## TCDM_10292, fructose-bisphosphatase in Trypanosoma cruzi [V5BCH0]

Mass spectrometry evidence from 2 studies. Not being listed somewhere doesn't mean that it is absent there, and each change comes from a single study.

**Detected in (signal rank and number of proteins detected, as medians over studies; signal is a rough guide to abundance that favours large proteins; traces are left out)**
- cultured cells  #1100 of 3500 (2 studies, 790 to 1400)
- cultured cells (Trypanosoma cruzi with Rattus norvegicus)  #1900 of 3100 (1 study)

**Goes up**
- metacyclic trypomastigotes vs epimastigotes — Trypanosoma cruzi Sylvio X10 metacyclic trypomastigotes purified from culture vs Trypanosoma cruzi Sylvio X10 epimastigotes from axenic culture — 3.4× (n=4)
- cell-derived trypomastigotes vs epimastigotes — Trypanosoma cruzi Sylvio X10 cell culture-derived trypomastigotes from infected H9-C2 cardiomyocyte cultures vs Trypanosoma cruzi Sylvio X10 epimastigotes from axenic culture — 3.3× (n=4)